PDCD6 – Programmed cell death 6 in Gallus gallus [F1NHD8]

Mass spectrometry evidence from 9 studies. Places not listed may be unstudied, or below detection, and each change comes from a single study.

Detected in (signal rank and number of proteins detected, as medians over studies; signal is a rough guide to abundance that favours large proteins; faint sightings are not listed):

* DT40 cells: rank 1600 of 5100 (2 studies, 1200 to 1900)
* chondrogenic micromass culture: rank 1800 of 5900 (1 study)
* embryonic fibroblasts: rank 1200 of 2300 (1 study)
* midbrain: rank 1900 of 5800 (1 study)
* brain: rank 2100 of 6300 (1 study)
* liver: rank 2200 of 5300 (1 study)
* bursa of Fabricius (Gallus gallus with Reticuloendotheliosis virus): rank 2600 of 5600 (1 study)

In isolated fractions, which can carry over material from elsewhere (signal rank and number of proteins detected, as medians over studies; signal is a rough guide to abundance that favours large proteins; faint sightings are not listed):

* pectoralis major muscle, sarcoplasmic reticulum: rank 480 of 1700 (1 study)
* DT40 cells, chromatin: rank 1700 of 5700 (1 study)

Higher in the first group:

* day 15 vs day 1 of chondrogenic culture — chondrogenic micromass cultures from chicken embryonic limb bud chondroprogenitor cells — 4.4x (n=3)
* day 6 vs day 1 of chondrogenic culture — chondrogenic micromass cultures from chicken embryonic limb bud chondroprogenitor cells — 2.1x (n=3)